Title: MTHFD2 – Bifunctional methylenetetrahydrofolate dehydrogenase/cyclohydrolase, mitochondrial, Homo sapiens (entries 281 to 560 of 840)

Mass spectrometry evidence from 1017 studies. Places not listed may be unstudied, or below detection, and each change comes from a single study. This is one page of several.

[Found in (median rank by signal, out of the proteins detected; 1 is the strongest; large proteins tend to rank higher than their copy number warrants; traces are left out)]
ECRF24 cells: #1200 of 3300 (1 study)
C-28/I2 cells: #1300 of 3800 (1 study)
LOUCY cells: #1300 of 3600 (1 study)
astrocytes (Homo sapiens with Severe acute respiratory syndrome coronavirus 2): #1600 of 5600 (1 study)
NB1 cells: #2000 of 8300 (2 studies, 1200 to 2700)
MO3.13 cells: #920 of 1800 (4 studies, 270 to 1200)
neural progenitor cells: #1800 of 7500 (2 studies, 1700 to 2000)
SW48 cells: #1200 of 3400 (1 study)
choroid plexus organoids: #1700 of 6300 (1 study)
astrocytes: #1500 of 4800 (2 studies, 1400 to 1500)
glioblastoma stem cells: #1200 of 2900 (2 studies, 870 to 1500)
diffuse intrinsic pontine glioma cells: #1100 of 2600 (1 study)
KYSE-270 cells: #2000 of 8300 (1 study)
cancer-associated fibroblasts: #1700 of 6400 (1 study)
VL-17A cells: #1700 of 6100 (1 study)
PL-21 cells: #1700 of 5700 (1 study)
A549-hACE2 cells: #1800 of 6700 (1 study)
pericytes (Homo sapiens with Severe acute respiratory syndrome coronavirus 2): #1800 of 6500 (1 study)
embryonic stem cells: #1800 of 7100 (6 studies, 770 to 4000)
Caki-2 cells: #1300 of 3300 (1 study)
WM239A cells: #1900 of 7200 (1 study)
PNT1A cells: #1600 of 5300 (1 study)
HFF-1 cells (Homo sapiens with Human betaherpesvirus 5): #1600 of 5100 (1 study)
Huh7 cells (Homo sapiens with Severe acute respiratory syndrome coronavirus 2): #1700 of 5900 (2 studies)
hTERT RPE-1 cells: #2000 of 7800 (2 studies, 1600 to 2300)
SCC61 cells: #1300 of 3300 (1 study)
renal proximal tubular epithelial cells: #1900 of 7500 (1 study)
microglia: #1900 of 7200 (1 study)
SK-N-BE(2) cells: #1800 of 6600 (2 studies, 1200 to 2400)
D283 Med cells: #2200 of 9600 (1 study)
NCI-H929 cells: #2100 of 8500 (1 study)
U1 cells (Homo sapiens with Human immunodeficiency virus 1): #1800 of 6400 (1 study)
dermal fibroblasts: #1700 of 5800 (7 studies, 910 to 3100)
NCI-H1975 cells: #1700 of 5500 (2 studies)
OCI cells: #1200 of 2900 (1 study)
HPNE cells: #1600 of 4900 (1 study)
MDA-MB-468 cells: #1700 of 5600 (5 studies, 810 to 2700)
iPSC-derived myoblasts: #1700 of 5700 (1 study)
OECM-1 cells: #1900 of 6700 (1 study)
BT-549 cells: #1700 of 5900 (4 studies, 790 to 2400)
urothelial tumoroids: #1400 of 3800 (1 study)
pericytes (Homo sapiens with Human immunodeficiency virus 1 with Severe acute respiratory syndrome coronavirus 2): #1800 of 6500 (1 study)
Patu-T cells: #1200 of 2800 (1 study)
aortic smooth muscle cells: #1700 of 5300 (1 study)
A673 cells: #1800 of 5900 (2 studies, 1600 to 2000)
T-ALL cells: #1600 of 4800 (2 studies, 1100 to 2100)
JeKo-1 cells: #1700 of 5500 (1 study)
Hs 578T cells: #1700 of 5600 (2 studies, 1100 to 2400)
THP-1 cells: #1600 of 4600 (18 studies, middle half 1100 to 1900)
THP-1 cells (Homo sapiens with Semliki Forest virus): #1600 of 4900 (1 study)
HPAC cells: #1100 of 2400 (3 studies, 1000 to 1200)
valve interstitial cells: #2000 of 7600 (1 study)
SH-SY5Y cells: #2000 of 7500 (13 studies, middle half 1900 to 2600)
HGEK-16 gingival keratinocytes (Homo sapiens with Aggregatibacter aphrophilus with Aggregatibacter actinomycetemcomitans): #1400 of 3300 (1 study)
H9 embryonic stem cells: #1600 of 4600 (1 study)
CCRF-CEM cells: #1400 of 3600 (1 study)
AC16 cells (Homo sapiens with Severe acute respiratory syndrome coronavirus 2): #1600 of 4400 (1 study)
OCI-Ly1 cells: #2100 of 7900 (1 study)
umbilical vein endothelial cells: #1800 of 5600 (4 studies, 940 to 3000)
GP2d cells: #1900 of 6200 (1 study)
iPSC-derived macrophages: #1600 of 4500 (4 studies, 1200 to 2700)
HFFF-TERT fibroblasts (Homo sapiens with Vaccinia virus): #2000 of 6900 (2 studies, 1300 to 2600)
HGEK-16 gingival keratinocytes (Homo sapiens with Aggregatibacter aphrophilus): #1400 of 3300 (1 study)
activated CD4+ T cells: #1400 of 3400 (1 study)
olfactory neuroepithelial cells: #1300 of 2900 (1 study)
AML cells: #1900 of 6000 (3 studies, 630 to 2700)
IMR-90 cells: #2100 of 7500 (1 study)
SK-N-BE(2)-C cells: #1700 of 4700 (1 study)
mesenchymal stem cells: #1700 of 4800 (4 studies, 1400 to 1800)
1BR3-hTERT cells: #2100 of 7400 (1 study)
HaCaT cells: #2200 of 8400 (3 studies, 2100 to 2900)
SK-OV-3 cells: #1400 of 3400 (6 studies, 250 to 2700)
HGEK-16 gingival keratinocytes (Homo sapiens with Aggregatibacter actinomycetemcomitans): #1400 of 3300 (1 study)
C1R cells: #1200 of 2200 (1 study)
786-O cells: #1200 of 2200 (1 study)
keratinocytes: #1600 of 4000 (5 studies, 1100 to 2500)
B-ALL cells: #1100 of 1800 (1 study)
SUIT-2 cells: #1200 of 2300 (2 studies, 870 to 1500)
prostate tumor orthograft (Homo sapiens with Mus musculus): #1400 of 3000 (1 study)
brain endothelial cells: #2300 of 8500 (1 study)
U937 cells: #1800 of 5400 (6 studies, 1700 to 2400)
HFFF-TERT fibroblasts: #2100 of 6900 (2 studies, 1500 to 2700)
cultured breast cell line: #2100 of 6900 (1 study)
iPSC-derived midbrain progenitor cells: #2100 of 6700 (1 study)
HGEK-16 gingival keratinocytes: #1400 of 3100 (1 study)
neural stem cells: #2300 of 8400 (2 studies, 1800 to 2800)
HPB-ALL cells: #1400 of 3200 (1 study)
circulating osteoprogenitor cells: #1400 of 2900 (1 study)
SUP-T1 cells: #1400 of 3100 (1 study)
Huh7 cells (Homo sapiens with SARS coronavirus): #2000 of 6500 (1 study)
glioma stem cells: #2100 of 7000 (3 studies, 1800 to 2500)
Merkel cell carcinoma xenograft tumor (Homo sapiens with Mus musculus): #2600 of 11000 (1 study)
K029A cells: #2100 of 6600 (1 study)
MUTZ-3 cells: #1700 of 4200 (1 study)
MFM223 and MDA-MB-231 cells: #2100 of 6900 (1 study)
bone marrow mesenchymal progenitor cells: #1500 of 3500 (1 study)
aortic endothelial cells: #2400 of 8600 (1 study)
pancreatic cancer cell lines: #1500 of 3500 (1 study)
Caco-2 cells (Homo sapiens with Severe acute respiratory syndrome coronavirus 2): #1800 of 5100 (4 studies, 970 to 2900)
cerebral organoids: #1800 of 5100 (2 studies, 1500 to 2200)
Huh7 cells (Homo sapiens with MERS coronavirus): #2200 of 6900 (1 study)
SUIT-2.028 cells: #1100 of 1700 (1 study)
P12-ICHIKAWA cells: #1500 of 3300 (1 study)
cardiac fibroblasts: #1600 of 3900 (1 study)
MDA-MB-415 cells: #1700 of 4000 (1 study)
CHLA-266 cells: #1400 of 2700 (1 study)
bone marrow mesenchymal stem cells: #2000 of 5500 (2 studies, 1500 to 2400)
LX-2 cells: #2300 of 7300 (2 studies, 2100 to 2500)
DKFZ-BT66 cells: #2000 of 5700 (1 study)
HUVEC: #2300 of 7500 (4 studies, 1300 to 3400)
PC-3 and PC-3M cells: #1400 of 2600 (1 study)
foreskin fibroblasts: #2300 of 7200 (1 study)
LS1034 cells: #2400 of 7900 (1 study)
coronary artery smooth muscle cells: #1600 of 3600 (2 studies)
differentiated neural progenitor cells: #2100 of 5900 (1 study)
melanoma: #2300 of 7400 (2 studies, 2000 to 2700)
colorectal tumor: #2500 of 8000 (2 studies, 1600 to 3300)
iPSC-derived microglia: #2200 of 6500 (3 studies, 1100 to 2300)
Ewing sarcoma cells: #2400 of 7300 (1 study)
pericytes: #2200 of 6500 (1 study)
NBL-S cells: #1700 of 3900 (1 study)
PEER cells: #1600 of 3400 (1 study)
pancreatic duct-like organoids: #2000 of 5200 (2 studies, 1600 to 2400)
liver sinusoidal endothelial cells: #2300 of 6800 (1 study)
trophoblast stem cells: #2000 of 5200 (2 studies, 1900 to 2200)
podocytes: #1500 of 2700 (2 studies, 1300 to 1600)
colon organoids: #2100 of 5400 (2 studies, 1900 to 2300)
breast: #2200 of 5900 (1 study)
KARPAS-45 cells: #1700 of 3400 (1 study)
KBM-7 cells: #2500 of 7500 (1 study)
KM12 cells: #2100 of 5500 (2 studies, 1900 to 2300)
HSB-2 cells: #1700 of 3300 (1 study)
EBC-1 cells: #2400 of 7100 (1 study)
SCC-25 cells: #1600 of 3300 (1 study)
induced neurons: #2400 of 6700 (4 studies, 1100 to 3600)
articular chondrocytes: #2500 of 7200 (1 study)
Expi293F cells: #1700 of 3400 (1 study)
RERF-LC-KJ cells: #1700 of 3300 (1 study)
HFF-1 cells: #2100 of 5400 (3 studies, 1800 to 3200)
BxPC-3 cells: #1700 of 3400 (2 studies, 1700 to 1800)
OE19 cells: #1700 of 3200 (1 study)
rectal cancer: #1900 of 4000 (1 study)
limbal epithelial stem cells: #1900 of 4100 (1 study)
hCMEC/D3 cells: #2200 of 5500 (2 studies, 2100 to 2300)
imBMEP-A cells: #1800 of 3500 (1 study)
CHME3 cells: #1800 of 3800 (1 study)
lung: #2800 of 8800 (3 studies, 1100 to 4800)
HaCaT cells (Homo sapiens with Human alphaherpesvirus 1): #2300 of 5800 (1 study)
LM3 cells: #2200 of 5300 (1 study)
BJ-5ta cells: #2400 of 6400 (1 study)
hepatocyte-like cells: #1700 of 3300 (1 study)
Hs 766T cells: #1500 of 2400 (2 studies, 1100 to 1900)
induced regulatory T cells: #1800 of 3500 (1 study)
TEX cells: #2500 of 6800 (1 study)
NUGC cells: #1400 of 2200 (1 study)
blood outgrowth endothelial cells: #2800 of 8300 (1 study)
H1975 cells: #1700 of 3000 (1 study)
AsPC-1 cells: #2200 of 5300 (2 studies, 1700 to 2700)
patient-derived tumoroids: #2500 of 6600 (1 study)
HPDE cells: #1600 of 2500 (1 study)
U251 cells: #2300 of 5400 (3 studies, 780 to 2300)
epithelial cells: #1700 of 2900 (1 study)
dermal microvascular endothelial cells: #2500 of 6700 (2 studies, 1400 to 3700)
germinal vesicle oocytes: #2400 of 6000 (1 study)
iPSC-derived astrocytes (Homo sapiens with JC polyomavirus): #2800 of 7600 (1 study)
acute myeloid leukemia cells: #2100 of 4300 (1 study)
breast tumor: #2400 of 5700 (2 studies, 1500 to 3300)
kidney tubular epithelial cells: #3100 of 9200 (1 study)
SK-N-SH cells (Homo sapiens with Severe acute respiratory syndrome coronavirus 2): #2200 of 4600 (1 study)
NLF cells: #1900 of 3600 (1 study)
bronchial epithelial cells (Homo sapiens with Severe acute respiratory syndrome coronavirus 2): #2400 of 5400 (1 study)
MKN cells: #1500 of 2200 (1 study)
enteroids: #2600 of 6300 (1 study)
lung endothelial cells: #3000 of 8500 (1 study)
NCI-H292 cells: #2600 of 6000 (1 study)
MCF7 and T47D cells: #2800 of 7400 (1 study)
kidney endothelial cells: #3000 of 8500 (1 study)
DAOY cells: #2600 of 5900 (2 studies, 2000 to 3100)
cartilage chondrocytes: #1800 of 3100 (1 study)
OE33 cells: #2200 of 4600 (2 studies, 2000 to 2500)
SW480 and SW620 cells: #2000 of 3700 (1 study)
metastatic pancreatic ductal adenocarcinoma tumor: #2800 of 7000 (1 study)
lentoid bodies: #3100 of 8700 (1 study)
dental pulp stem cells: #2200 of 4400 (1 study)
pheochromocytoma cells: #2000 of 3600 (1 study)
GAMG cells: #2800 of 7000 (2 studies, 2700 to 2900)
HBLAK cells: #1700 of 2400 (1 study)
amniotic fluid cells: #1800 of 2700 (1 study)
iPSC-derived cortical neurons: #2300 of 4600 (1 study)
intracellular in epithelial cells (Pseudomonas aeruginosa with Homo sapiens): #2200 of 4200 (1 study)
Burkitt lymphoma tumor: #2400 of 4900 (1 study)
granulosa cells: #2300 of 4600 (3 studies, 2200 to 3100)
BT40 cells: #2300 of 4600 (1 study)
MAST109 cells: #3200 of 8700 (1 study)
endothelial colony forming cells: #3100 of 8300 (1 study)
Capan-2 cells: #2400 of 4900 (1 study)
PL45 cells: #1700 of 2500 (1 study)
SK-BR-3 cells: #2600 of 5600 (3 studies, 710 to 3400)
liver endothelial cells: #3200 of 8400 (1 study)
colorectal adenoma: #2700 of 6300 (2 studies, 1400 to 4100)
neutrophils: #1700 of 2500 (1 study)
OKF6/TERT1 cells: #2200 of 4100 (1 study)
SK-N-SH cells (Homo sapiens with West Nile virus): #2000 of 3200 (1 study)
iPSC-derived astrocytes: #2900 of 6900 (3 studies, 2100 to 3200)
Huh-7 Lunet cells: #1800 of 2700 (1 study)
WPMY-1 cells: #1900 of 3100 (1 study)
mammary xenograft tumor (Homo sapiens with Mus musculus): #3200 of 8100 (1 study)
ABC-1 cells: #2000 of 3300 (1 study)
JJN-3 cells: #3300 of 8400 (1 study)
NCI-H838 cells: #2000 of 3100 (1 study)
prostate cancer organoids: #3000 of 7100 (1 study)
skin fibroblasts: #2400 of 4500 (3 studies, 1500 to 2500)
ALL-SIL cells: #2100 of 3300 (1 study)
SCC13 cells: #2400 of 4400 (1 study)
H226 cells: #2000 of 3100 (1 study)
QH cells: #2200 of 3500 (1 study)
mobilized peripheral blood CD34+ cells: #3300 of 8300 (1 study)
SK-N-SH cells (Homo sapiens with Japanese encephalitis virus): #2100 of 3200 (1 study)
bronchial epithelial cells (Homo sapiens with Severe acute respiratory syndrome-related coronavirus): #2700 of 5400 (1 study)
peripheral blood AML blasts: #2700 of 5500 (1 study)
exocrine pancreas: #2800 of 5800 (2 studies, 2300 to 3400)
SK-N-SH cells: #2100 of 3300 (1 study)
KCNR cells: #3500 of 8700 (1 study)
ovarian clear cell carcinoma cells: #2900 of 6100 (1 study)
intestinal epithelial cell monolayers: #2800 of 5500 (1 study)
RPTEC/TERT1 cells: #2400 of 4000 (1 study)
Mast97 cells: #3500 of 8700 (1 study)
2102Ep cells: #2100 of 3200 (1 study)
CD34+ hematopoietic stem/progenitor cells: #3200 of 7000 (1 study)
colon: #2900 of 5800 (2 studies, 1900 to 3900)
HPAF-II cells: #2300 of 3800 (2 studies, 1800 to 2900)
embryoid bodies: #3200 of 7200 (1 study)
tumor: #3000 of 6200 (1 study)
bronchial epithelial cells: #2600 of 4600 (2 studies, 2500 to 2700)
MRC-5 cells: #2300 of 3500 (1 study)
cardiac endothelial cells: #3500 of 8400 (1 study)
temporal artery: #2500 of 4200 (1 study)
KM12L4a cells: #2900 of 5600 (1 study)
HMEC-1 cells: #2300 of 3300 (1 study)
osteoblasts: #3300 of 7100 (1 study)
leukemic stem/progenitor cells: #3500 of 7800 (1 study)
proximal tubular epithelial cells: #3100 of 6400 (1 study)
myoblasts: #2300 of 3400 (1 study)
intermediate monocytes: #2500 of 4100 (1 study)
HK-2 cells (Homo sapiens with Severe acute respiratory syndrome coronavirus 2): #2600 of 4300 (1 study)
Ewing sarcoma xenograft tumors (Homo sapiens with Mus musculus): #3000 of 5600 (1 study)
occipital artery: #2600 of 4200 (1 study)
ovarian tumor: #3600 of 8100 (2 studies, 3300 to 4000)
patient-derived glioblastoma cells: #2600 of 4100 (1 study)
lung tumor: #3300 of 6600 (3 studies, 1900 to 4000)
MDA-MB-231 cells: #3100 of 5700 (23 studies, middle half 1500 to 3400)
brain microvascular endothelial cells: #2900 of 4900 (3 studies, 2100 to 3000)
pancreas: #3100 of 5500 (2 studies, 1800 to 4400)
NCI-H1568 cells: #3500 of 7200 (1 study)
synovial fibroblasts: #3200 of 6000 (1 study)
transplanted colon organoids: #2900 of 4700 (1 study)
liver metastasis: #3500 of 7000 (1 study)
pancreatic islets: #2900 of 4700 (1 study)
bone marrow plasma cells: #2700 of 3900 (1 study)
luminal progenitor cells: #3300 of 5800 (1 study)
iPSC-derived cardioids: #2900 of 4600 (1 study)
pancreatic neuroendocrine neoplasm: #3600 of 7000 (1 study)
medulloblastoma: #3700 of 7200 (1 study)
dermal lymphatic endothelial cells: #3000 of 4600 (1 study)
gingival fibroblasts (Homo sapiens with Human alphaherpesvirus 1): #3200 of 5200 (1 study)
peripheral blood leukemia cells: #3300 of 5600 (2 studies, 2800 to 3900)
hESC-derived organoids: #3800 of 7200 (1 study)
bile duct: #3100 of 4600 (1 study)
MDA-MB-231-LM2 cells: #3400 of 5600 (1 study)
2-cell embryo: #3500 of 6100 (1 study)
iPSC-derived dopaminergic neurons: #4400 of 8800 (1 study)
induced hepatocytes: #3600 of 5900 (1 study)
ARPE-19 cells: #4400 of 8300 (1 study)
RCC4 cells: #3800 of 6300 (1 study)
placenta barrier model: #4100 of 7000 (1 study)
MRC-5 cells (Homo sapiens with Simian adenovirus Y25 with Severe acute respiratory syndrome coronavirus 2): #3800 of 5900 (1 study)
VCaP cells: #4000 of 6300 (2 studies, 3600 to 4400)
myocardium: #3900 of 6000 (1 study)
TIG-3 cells: #4100 of 6700 (1 study)
colon goblet cells: #4200 of 6800 (1 study)